WD_REPEATS_REGION domain-containing protein (CELE_Y45F10D.7) in Caenorhabditis elegans

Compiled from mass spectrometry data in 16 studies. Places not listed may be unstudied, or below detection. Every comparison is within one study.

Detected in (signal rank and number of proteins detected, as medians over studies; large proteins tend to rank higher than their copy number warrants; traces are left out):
  gonad [no. 670 of 2500 (1 study)]
  whole animal [no. 1300 of 5000 (3 studies, 940 to 1400)]
  young adult [no. 1300 of 5200 (2 studies, 1200 to 1500)]
  whole body [no. 2300 of 5100 (4 studies, 1900 to 2900)]
  larva [no. 2000 of 3300 (1 study)]
  whole organism [no. 2400 of 4800 (4 studies, 1600 to 2900)]

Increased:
  L3 larvae (exiting dauer) vs dauer larvae, in whole daf-2(e1370) mutant Caenorhabditis elegans larvae: 9.8-fold (n=3)
  ncl-1 RNAi vs control RNAi at adult day 2, in whole adult Caenorhabditis elegans worms fed E. coli HT115: 2.2-fold (n=5)
  ncl-1 RNAi vs control RNAi at adult day 6, in whole adult Caenorhabditis elegans worms fed E. coli HT115: 2.8-fold (n=5)
  ncl-1 RNAi vs control RNAi at adult day 12, in whole adult Caenorhabditis elegans worms fed E. coli HT115: 3.1-fold (n=5)

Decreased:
  day 6 vs day 0, wild type, in insoluble protein aggregates from Caenorhabditis elegans: 2.2-fold (n=3)
  day 5 vs day 1 of adulthood, wild type, in whole adult C. elegans worms: 2.8-fold (n=4)
  adult day 12 vs adult day 2, both control RNAi, in whole adult Caenorhabditis elegans worms fed E. coli HT115: 1.9-fold (n=5)

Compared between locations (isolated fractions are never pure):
  gonad vs intestine, single-worm tissue, in Caenorhabditis elegans: quantified only in gonad, 1 worm (n=6)
  gonad vs intestine, tissue pooled from five worms, in Caenorhabditis elegans: 7.4-fold higher (n=4)